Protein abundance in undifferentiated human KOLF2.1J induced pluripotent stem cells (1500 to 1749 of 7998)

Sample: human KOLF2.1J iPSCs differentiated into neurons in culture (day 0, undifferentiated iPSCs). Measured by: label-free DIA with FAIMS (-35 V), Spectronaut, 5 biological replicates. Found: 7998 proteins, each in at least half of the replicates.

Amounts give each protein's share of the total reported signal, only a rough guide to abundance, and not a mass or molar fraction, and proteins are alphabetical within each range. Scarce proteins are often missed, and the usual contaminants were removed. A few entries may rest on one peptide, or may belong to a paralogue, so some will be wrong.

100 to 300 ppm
AGTRAP (Type-1 angiotensin II receptor-associated protein) [Q6RW13]; AK2 (Adenylate kinase 2, mitochondrial) [P54819]; ALDH6A1 (Methylmalonate-semialdehyde/malonate-semialdehyde dehydrogenase [acylating], mitochondrial) [Q02252]; ARFGEF1 (Brefeldin A-inhibited guanine nucleotide-exchange protein 1) [Q9Y6D6]; ARL3 (ADP-ribosylation factor-like protein 3) [P36405]; ASH2L (Set1/Ash2 histone methyltransferase complex subunit ASH2) [Q9UBL3]; CD2AP (CD2-associated protein) [Q9Y5K6]; CELF2 (CUGBP Elav-like family member 2) [A0A0J9YXJ0]; CHTOP (Chromatin target of PRMT1 protein) [Q9Y3Y2]; COLGALT1 (Procollagen galactosyltransferase 1) [Q8NBJ5]; CRIP2 (Cysteine-rich protein 2) [P52943]; CSTF3 (Cleavage stimulation factor subunit 3) [Q12996]; ERLIN2 (Erlin-2) [O94905]; EXOSC1 (Exosome complex component CSL4) [Q9Y3B2]; EXOSC5 (Exosome complex component RRP46) [Q9NQT4]; GNL3L (Guanine nucleotide-binding protein-like 3-like protein) [Q9NVN8]; GOT1 (Aspartate aminotransferase, cytoplasmic) [P17174]; H2AC4/H2AC11/H2AC7/… (Histone H2A type 1-B/E) [P04908]; HECTD1 (E3 ubiquitin-protein ligase HECTD1) [Q9ULT8]; HEXIM1 (Protein HEXIM1) [O94992]; HIBCH (3-hydroxyisobutyryl-CoA hydrolase, mitochondrial) [Q6NVY1]; HNRNPA0 (Heterogeneous nuclear ribonucleoprotein A0) [Q13151]; HNRNPH2 (Heterogeneous nuclear ribonucleoprotein H2) [P55795]; INCENP (Inner centromere protein) [Q9NQS7]; IST1 (IST1 homolog) [P53990]; LAMA1 (Laminin subunit alpha-1) [P25391]; MAGT1 (Dolichyl-diphosphooligosaccharide--protein glycosyltransferase subunit MAGT1) [Q9H0U3]; METTL14 (N(6)-adenosine-methyltransferase non-catalytic subunit METTL14) [Q9HCE5]; MGAT1 (Alpha-1,3-mannosyl-glycoprotein 2-beta-N-acetylglucosaminyltransferase) [P26572].
MRPL19 (Large ribosomal subunit protein bL19m) [P49406]; MRPL23 (Large ribosomal subunit protein uL23m) [Q16540]; MRPL9 (Large ribosomal subunit protein bL9m) [Q9BYD2]; MRPS11 (Small ribosomal subunit protein uS11m) [P82912]; MRPS31 (Small ribosomal subunit protein mS31) [Q92665]; MYO1C (Unconventional myosin-Ic) [O00159]; NAMPT (Nicotinamide phosphoribosyltransferase) [P43490]; NDUFA13 (NADH dehydrogenase [ubiquinone] 1 alpha subcomplex subunit 13) [Q9P0J0]; NELFA (Negative elongation factor A) [Q9H3P2]; NOPCHAP1 (NOP protein chaperone 1) [Q8N5I9]; NTMT1 (N-terminal Xaa-Pro-Lys N-methyltransferase 1) [Q9BV86]; PES1 (Pescadillo homolog) [O00541]; PIN1 (Peptidyl-prolyl cis-trans isomerase NIMA-interacting 1) [Q13526]; POLE3 (DNA polymerase epsilon subunit 3) [Q9NRF9]; PPP3CA (Protein phosphatase 3 catalytic subunit alpha) [Q08209]; PRDX3 (Thioredoxin-dependent peroxide reductase, mitochondrial) [P30048]; PRP4K (Serine/threonine-protein kinase PRP4 homolog) [Q13523]; PRPF38B (Pre-mRNA-splicing factor 38B) [Q5VTL8]; PSMA5 (Proteasome subunit alpha type-5) [P28066]; PSMD9 (26S proteasome non-ATPase regulatory subunit 9) [O00233]; PSMF1 (Proteasome inhibitor PI31 subunit) [Q92530]; PTBP3 (Polypyrimidine tract-binding protein 3) [O95758]; RAB14 (Ras-related protein Rab-14) [P61106]; RAB3B (Ras-related protein Rab-3B) [P20337]; RBBP7 (Histone-binding protein RBBP7) [Q16576]; RBM12B (RNA-binding protein 12B) [Q8IXT5]; RPA1 (Replication protein A 70 kDa DNA-binding subunit) [P27694]; SAP130 (Sin3A associated protein 130) [A0A2R8YDB8]; SEC61B (Protein transport protein Sec61 subunit beta) [P60468].
SMAP1 (Stromal membrane-associated protein 1) [Q8IYB5]; SMARCD1 (SWI/SNF-related matrix-associated actin-dependent regulator of chromatin subfamily D member 1) [Q96GM5]; SREK1 (Splicing regulatory glutamic acid and lysine rich protein 1) [A0A087WY03]; SUPT5H (Transcription elongation factor SPT5) [O00267]; SUPV3L1 (ATP-dependent RNA helicase SUPV3L1, mitochondrial) [Q8IYB8]; TATDN1 (Deoxyribonuclease TATDN1) [Q6P1N9]; TAX1BP3 (Tax1-binding protein 3) [O14907]; THOC2 (THO complex subunit 2) [Q8NI27]; TRIM21 (E3 ubiquitin-protein ligase TRIM21) [P19474]; TTK (Dual specificity protein kinase TTK) [P33981]; TXN (Thioredoxin) [P10599]; UHRF1 (E3 ubiquitin-protein ligase UHRF1) [Q96T88]; UQCRQ (Cytochrome b-c1 complex subunit 8) [O14949]; ZCCHC8 (Zinc finger CCHC domain-containing protein 8) [Q6NZY4].

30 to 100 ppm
A0A096LPI6; ACAD8 (Isobutyryl-CoA dehydrogenase, mitochondrial) [Q9UKU7]; ACAT1 (Acetyl-CoA acetyltransferase, mitochondrial) [P24752]; ADNP (Activity-dependent neuroprotector homeobox protein) [Q9H2P0]; AK4 (Adenylate kinase 4, mitochondrial) [P27144]; ALDH3A2 (Aldehyde dehydrogenase family 3 member A2) [P51648]; ALDH4A1 (Delta-1-pyrroline-5-carboxylate dehydrogenase, mitochondrial) [P30038]; ANXA11 (Annexin A11) [P50995]; AP3B1 (AP-3 complex subunit beta-1) [O00203].
AP3D1 (AP-3 complex subunit delta-1) [O14617]; APP (Amyloid-beta precursor protein) [P05067]; AQR (RNA helicase aquarius) [O60306]; ARHGAP35 (Rho GTPase-activating protein 35) [Q9NRY4]; ARIH2 (E3 ubiquitin-protein ligase ARIH2) [O95376]; ARL6IP6 (ADP-ribosylation factor-like protein 6-interacting protein 6) [Q8N6S5]; ASF1A (Histone chaperone ASF1A) [Q9Y294]; ATP5MF (ATP synthase F(0) complex subunit f, mitochondrial) [P56134]; BCKDHA (2-oxoisovalerate dehydrogenase subunit alpha, mitochondrial) [P12694].
BLMH (Bleomycin hydrolase) [Q13867]; BZW1 (eIF5-mimic protein 2) [Q7L1Q6]; CAPRIN1 (Caprin-1) [Q14444]; CASP3 (Caspase-3) [P42574]; CD276 (CD276 antigen) [Q5ZPR3]; CHEK1 (Serine/threonine-protein kinase Chk1) [O14757]; CHMP4B (Charged multivesicular body protein 4b) [Q9H444]; CLPX (ATP-dependent clpX-like chaperone, mitochondrial) [O76031]; CNOT2 (CCR4-NOT transcription complex subunit 2) [Q9NZN8].
COPS8 (COP9 signalosome complex subunit 8) [Q99627]; CREBBP (CREB-binding protein) [Q92793]; CRNKL1 (Crooked neck-like protein 1) [Q9BZJ0]; DAP3 (Small ribosomal subunit protein mS29) [P51398]; DBR1 (Lariat debranching enzyme) [Q9UK59]; DCTN2 (Dynactin subunit 2) [Q13561]; DDOST (Dolichyl-diphosphooligosaccharide--protein glycosyltransferase 48 kDa subunit) [P39656]; DDX18 (ATP-dependent RNA helicase DDX18) [Q9NVP1]; DDX27 (Probable ATP-dependent RNA helicase DDX27) [Q96GQ7].
DDX3Y (ATP-dependent RNA helicase DDX3Y) [O15523]; DFFA (DNA fragmentation factor subunit alpha) [O00273]; DIAPH1 (Protein diaphanous homolog 1) [O60610]; DIDO1 (Death-inducer obliterator 1) [Q9BTC0]; DNTTIP2 (Deoxynucleotidyltransferase terminal-interacting protein 2) [Q5QJE6]; DOCK7 (Dedicator of cytokinesis protein 7) [Q96N67]; EEF1D (Elongation factor 1-delta) [E9PRY8]; EMC3 (ER membrane protein complex subunit 3) [Q9P0I2]; EMC4 (ER membrane protein complex subunit 4) [Q5J8M3].
EPB41 (Protein 4.1) [P11171]; FAHD2A (Oxaloacetate tautomerase FAHD2A, mitochondrial) [Q96GK7]; FAM162A (Protein FAM162A) [Q96A26]; FAM3C (Protein FAM3C) [Q92520]; FGFR2 (Fibroblast growth factor receptor 2) [P21802]; FTO (Alpha-ketoglutarate-dependent dioxygenase FTO) [Q9C0B1]; GAN (Gigaxonin) [Q9H2C0]; GCDH (Glutaryl-CoA dehydrogenase, mitochondrial) [Q92947]; GIGYF2 (GRB10-interacting GYF protein 2) [Q6Y7W6].
GINS1 (DNA replication complex GINS protein PSF1) [Q14691]; GIT1 (GIT ArfGAP 1) [A0A0C4DGN6]; GNL3 (Guanine nucleotide-binding protein-like 3) [Q9BVP2]; GPN1 (GPN-loop GTPase 1) [Q9HCN4]; GRB2 (Growth factor receptor-bound protein 2) [P62993]; GRHPR (Glyoxylate reductase/hydroxypyruvate reductase) [Q9UBQ7]; GTF2E1 (General transcription factor IIE subunit 1) [P29083]; HAT1 (Histone acetyltransferase type B catalytic subunit) [O14929]; HLA-A (HLA class I histocompatibility antigen, A alpha chain) [P04439].
HSPG2 (Basement membrane-specific heparan sulfate proteoglycan core protein) [P98160]; ITPA (Inosine triphosphate pyrophosphatase) [Q9BY32]; IVNS1ABP (Influenza virus NS1A-binding protein) [Q9Y6Y0]; JUP (Junction plakoglobin) [P14923]; KIF22 (Kinesin-like protein KIF22) [Q14807]; KIF2C (Kinesin-like protein KIF2C) [Q99661]; KNOP1 (Lysine-rich nucleolar protein 1) [Q1ED39]; LARP4B (La-related protein 4B) [Q92615]; LETM1 (Mitochondrial proton/calcium exchanger protein) [O95202].
MAP2K1 (Dual specificity mitogen-activated protein kinase kinase 1) [Q02750]; MAP7D1 (MAP7 domain-containing protein 1) [Q3KQU3]; MBOAT7 (Membrane-bound acylglycerophosphatidylinositol O-acyltransferase MBOAT7) [Q96N66]; MCMBP (Mini-chromosome maintenance complex-binding protein) [Q9BTE3]; METAP2 (Methionine aminopeptidase 2) [P50579]; METTL1 (tRNA (guanine-N(7)-)-methyltransferase) [Q9UBP6]; MGME1 (Mitochondrial genome maintenance exonuclease 1) [Q9BQP7]; MGST1 (Microsomal glutathione S-transferase 1) [P10620]; MROH1 (Maestro heat-like repeat-containing protein family member 1) [Q8NDA8].
MRPL13 (Large ribosomal subunit protein uL13m) [Q9BYD1]; MRPL17 (Large ribosomal subunit protein bL17m) [Q9NRX2]; MRPL37 (Large ribosomal subunit protein mL37) [Q9BZE1]; MRPL40 (Large ribosomal subunit protein mL40) [Q9NQ50]; MRPS7 (Small ribosomal subunit protein uS7m) [Q9Y2R9]; MTA1 (Metastasis-associated protein MTA1) [Q13330]; MYL6 (Myosin light polypeptide 6) [P60660]; MYL6B (Myosin light chain 6B) [P14649]; NAGK (N-acetyl-D-glucosamine kinase) [Q9UJ70].
NCKAP1 (Nck-associated protein 1) [Q9Y2A7]; NDC1 (Nucleoporin NDC1) [Q9BTX1]; NDUFA4 (Cytochrome c oxidase subunit NDUFA4) [O00483]; NDUFV1 (NADH dehydrogenase [ubiquinone] flavoprotein 1, mitochondrial) [P49821]; NIBAN2 (Protein Niban 2) [Q96TA1]; NOB1 (RNA-binding protein NOB1) [Q9ULX3]; NOC4L (Nucleolar complex protein 4 homolog) [Q9BVI4]; NOL10 (Nucleolar protein 10) [Q9BSC4]; NPLOC4 (Nuclear protein localization protein 4 homolog) [Q8TAT6].
NUBP1 (Cytosolic Fe-S cluster assembly factor NUBP1) [P53384]; NUDT1 (Oxidized purine nucleoside triphosphate hydrolase) [P36639]; NUP210 (Nuclear pore membrane glycoprotein 210) [Q8TEM1]; NUP43 (Nucleoporin Nup43) [Q8NFH3]; ORC3 (Origin recognition complex subunit 3) [Q9UBD5]; OSBPL8 (Oxysterol-binding protein-related protein 8) [Q9BZF1]; P3H3 (Prolyl 3-hydroxylase 3) [Q8IVL6]; PARN (Poly(A)-specific ribonuclease PARN) [O95453]; PAWR (PRKC apoptosis WT1 regulator protein) [Q96IZ0].
PCM1 (Pericentriolar material 1) [A0A5H1ZRS1]; PGM2 (Phosphopentomutase) [Q96G03]; PHF6 (PHD finger protein 6) [Q8IWS0]; PI4KA (Phosphatidylinositol 4-kinase alpha) [P42356]; PIGS (GPI-anchor transamidase component PIGS) [Q96S52]; PLCB3 (1-phosphatidylinositol 4,5-bisphosphate phosphodiesterase beta-3) [Q01970]; PMPCA (Mitochondrial-processing peptidase subunit alpha) [Q10713]; PPID (Peptidyl-prolyl cis-trans isomerase D) [Q08752]; PPM1A (Protein phosphatase 1A) [P35813].
PPP1CA (Serine/threonine-protein phosphatase PP1-alpha catalytic subunit) [P62136]; PPP6C (Serine/threonine-protein phosphatase 6 catalytic subunit) [O00743]; PRDM2 (PR domain zinc finger protein 2) [Q13029]; PRRC2A (Protein PRRC2A) [P48634]; PSMD4 (26S proteasome non-ATPase regulatory subunit 4) [Q5VWC4]; PSME3IP1 (PSME3-interacting protein) [Q9GZU8]; PSMG2 (Proteasome assembly chaperone 2) [Q969U7]; PTGIS (Prostacyclin synthase) [Q16647]; QSOX2 (Sulfhydryl oxidase 2) [Q6ZRP7].
RAB5A (Ras-related protein Rab-5A) [P20339]; RAB8A (Ras-related protein Rab-8A) [P61006]; RABAC1 (Prenylated Rab acceptor protein 1) [Q9UI14]; RANBP2 (E3 SUMO-protein ligase RanBP2) [P49792]; RAVER1 (Ribonucleoprotein PTB-binding 1) [A0A087WZ13]; RBM15 (RNA-binding protein 15) [Q96T37]; RBM27 (RNA-binding protein 27) [Q9P2N5]; RBM28 (RNA-binding protein 28) [Q9NW13]; RBM34 (RNA-binding protein 34) [P42696].
RBM6 (RNA-binding protein 6) [P78332]; RCE1 (CAAX prenyl protease 2) [Q9Y256]; RHOT2 (Mitochondrial Rho GTPase 2) [Q8IXI1]; RNF2 (E3 ubiquitin-protein ligase RING2) [Q99496]; RNMT (mRNA cap guanine-N(7) methyltransferase) [O43148]; RPAP1 (RNA polymerase II-associated protein 1) [Q9BWH6]; RPF1 (Ribosome production factor 1) [Q9H9Y2]; RPIA (Ribose-5-phosphate isomerase) [P49247]; RPL37A (Large ribosomal subunit protein eL43) [P61513].
RPLP2 (Large ribosomal subunit protein P2) [P05387]; RUFY1 (RUN and FYVE domain-containing protein 1) [Q96T51]; SAMHD1 (Deoxynucleoside triphosphate triphosphohydrolase SAMHD1) [Q9Y3Z3]; SCD (Stearoyl-CoA desaturase) [O00767]; SCYL2 (SCY1-like protein 2) [Q6P3W7]; SKA3 (Spindle and kinetochore-associated protein 3) [Q8IX90]; SLX9 (Ribosome biogenesis protein SLX9 homolog) [Q9NSI2]; SMYD5 (Protein-lysine N-trimethyltransferase SMYD5) [Q6GMV2]; SNX1 (Sorting nexin-1) [Q13596].
SRP19 (Signal recognition particle 19 kDa protein) [P09132]; STRIP1 (Striatin-interacting protein 1) [Q5VSL9]; STRN3 (Striatin-3) [Q13033]; SUCLA2 (Succinate--CoA ligase [ADP-forming] subunit beta, mitochondrial) [Q9P2R7]; SUGP2 (SURP and G-patch domain-containing protein 2) [Q8IX01]; SURF1 (Surfeit locus protein 1) [Q15526]; TBCB (Tubulin-folding cofactor B) [Q99426]; TM9SF3 (Transmembrane 9 superfamily member 3) [Q9HD45]; TMED2 (Transmembrane emp24 domain-containing protein 2) [Q15363].
TMED9 (Transmembrane emp24 domain-containing protein 9) [Q9BVK6]; TRIM33 (E3 ubiquitin-protein ligase TRIM33) [Q9UPN9]; TRIM9 (E3 ubiquitin-protein ligase TRIM9) [Q9C026]; UBXN1 (UBX domain-containing protein 1) [Q04323]; UNC119 (Protein unc-119 homolog A) [Q13432]; VPS4B (Vacuolar protein sorting-associated protein 4B) [O75351]; WDR43 (WD repeat-containing protein 43) [Q15061]; WDR74 (WD repeat-containing protein 74) [Q6RFH5]; YME1L1 (ATP-dependent zinc metalloprotease YME1L1) [Q96TA2].
ZC3H11A (Zinc finger CCCH domain-containing protein 11A) [O75152]; ZC3H4 (Zinc finger CCCH domain-containing protein 4) [Q9UPT8]; ZNF22 (Zinc finger protein 22) [P17026]; ZNF593 (Zinc finger protein 593) [O00488]; ZPR1 (Zinc finger protein ZPR1) [O75312]; ZRANB2 (Zinc finger Ran-binding domain-containing protein 2) [O95218]; ZWILCH (Protein zwilch homolog) [Q9H900].